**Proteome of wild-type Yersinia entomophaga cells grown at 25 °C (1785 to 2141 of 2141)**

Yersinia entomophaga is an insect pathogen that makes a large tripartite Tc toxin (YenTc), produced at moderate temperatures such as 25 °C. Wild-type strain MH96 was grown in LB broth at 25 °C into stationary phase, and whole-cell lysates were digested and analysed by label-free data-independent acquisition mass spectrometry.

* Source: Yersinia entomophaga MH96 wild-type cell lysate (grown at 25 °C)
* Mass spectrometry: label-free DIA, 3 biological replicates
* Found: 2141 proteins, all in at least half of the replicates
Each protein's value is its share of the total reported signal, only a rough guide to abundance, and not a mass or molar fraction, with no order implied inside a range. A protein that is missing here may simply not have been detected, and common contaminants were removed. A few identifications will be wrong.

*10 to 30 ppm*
acpS; ampG; argP; argR; bcsA; ccmE; coaE; cobB; dctA; envZ; feoB; flgH; flgI; fliG; galM; glnG; glsA; gluQ; hemD; hflD; holA; idnK; lacI.
leuD; lolD; lplA; lplT; lptC; lpxB; lpxK; lysA; menD; miaA; mnmC; modC; mpaA; mtgA; mutM; nagK; nhaB; nth; nuoK; pabB; panZ; PL78_00255; PL78_00380.
PL78_00510; PL78_00520; PL78_00595; PL78_00600; PL78_00610; PL78_00770; PL78_00800; PL78_00955; PL78_00960; PL78_01025; PL78_01045; PL78_01185; PL78_01340; PL78_01380; PL78_01395; PL78_01570; PL78_01605; PL78_01625; PL78_01780; PL78_02085; PL78_02125; PL78_02380; PL78_02385.
PL78_02425; PL78_02720; PL78_02985; PL78_03125; PL78_03645; PL78_03685; PL78_03845; PL78_03870; PL78_03955; PL78_04030; PL78_04140; PL78_04150; PL78_04160; PL78_04190; PL78_04340; PL78_04375; PL78_04405; PL78_04415; PL78_04645; PL78_04660; PL78_04715; PL78_04780; PL78_04960.
PL78_05020; PL78_05035; PL78_05050; PL78_05180; PL78_05320; PL78_05480; PL78_05485; PL78_05630; PL78_05645; PL78_05690; PL78_05695; PL78_05715; PL78_05720; PL78_05740; PL78_05830; PL78_05875; PL78_06475; PL78_06480; PL78_06490; PL78_06500; PL78_06545; PL78_06665; PL78_06730.
PL78_06745; PL78_07215; PL78_07585; PL78_07610; PL78_08225; PL78_08435; PL78_08550; PL78_08735; PL78_08865; PL78_08885; PL78_08975; PL78_09000; PL78_09415; PL78_09430; PL78_09470; PL78_09505; PL78_09650; PL78_09680; PL78_09685; PL78_09730; PL78_09740; PL78_09885; PL78_09980.
PL78_10600; PL78_10815; PL78_10825; PL78_10870; PL78_10895; PL78_10910; PL78_11045; PL78_11060; PL78_11535; PL78_11650; PL78_11835; PL78_11865; PL78_11925; PL78_11930; PL78_12035; PL78_12065; PL78_12345; PL78_12390; PL78_12400; PL78_12470; PL78_12475; PL78_12655; PL78_12760.
PL78_13000; PL78_13035; PL78_13255; PL78_13325; PL78_13375; PL78_13460; PL78_13550; PL78_13580; PL78_13760; PL78_13850; PL78_14215; PL78_14245; PL78_14280; PL78_14685; PL78_14750; PL78_14765; PL78_14770; PL78_14880; PL78_14895; PL78_14985; PL78_15035; PL78_15055; PL78_15095.
PL78_15105; PL78_15220; PL78_15300; PL78_15380; PL78_15425; PL78_15590; PL78_15595; PL78_15620; PL78_15700; PL78_15735; PL78_15745; PL78_15840; PL78_15875; PL78_15910; PL78_15960; PL78_16015; PL78_16145; PL78_16155; PL78_16165; PL78_16200; PL78_16210; PL78_16215; PL78_16335.
PL78_16345; PL78_16430; PL78_16455; PL78_16460; PL78_16585; PL78_16600; PL78_16910; PL78_16915; PL78_17045; PL78_17115; PL78_17365; PL78_17495; PL78_17575; PL78_17965; PL78_18035; PL78_18050; PL78_18120; PL78_18130; PL78_18215; PL78_18230; PL78_18310; PL78_18315; PL78_18345.
PL78_18360; PL78_18380; PL78_18460; PL78_18510; PL78_18530; PL78_18570; PL78_18855; PL78_18890; PL78_18915; PL78_19025; PL78_19030; PL78_19045; PL78_19080; PL78_19125; plsY; pncB; potE; pspF; purT; queE; ravA; rbsD; rcsC.
recC; recF; recG; recR; rfaH; ribA; rnhA; rnt; ruvB; sbmC; selO; slyX; tatB; tdcD; tdk; topB; trmL; tus; tusA; ubiV; wecD; xseA; xseB.
yqgF; zapC.

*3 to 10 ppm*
amiC; argC; btuF; dnaQ; emrB; ftsL; ispD; lacZ; mltF; napB; PL78_00005; PL78_01000.
PL78_01560; PL78_01840; PL78_02035; PL78_02290; PL78_02880; PL78_02885; PL78_02915; PL78_02960; PL78_03055; PL78_03695; PL78_03820; PL78_04090.
PL78_04785; PL78_04955; PL78_05275; PL78_05530; PL78_05750; PL78_06225; PL78_06520; PL78_07355; PL78_07415; PL78_08070; PL78_09025; PL78_09840.
PL78_10610; PL78_11460; PL78_11515; PL78_12060; PL78_12340; PL78_12405; PL78_13285; PL78_14915; PL78_14925; PL78_14990; PL78_15390; PL78_15835.
PL78_15890; PL78_15905; PL78_16760; PL78_16990; PL78_17190; PL78_17310; PL78_17445; PL78_17770; PL78_18225; PL78_18420; PL78_18485; PL78_18490.
PL78_18690; PL78_19150; plsX; pxpA; queG; rsd; smg; tatC; thiG; treR; ubiU; uvrC.

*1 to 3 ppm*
argA; hemA; PL78_00825; PL78_03285; PL78_08875; potG; pstA.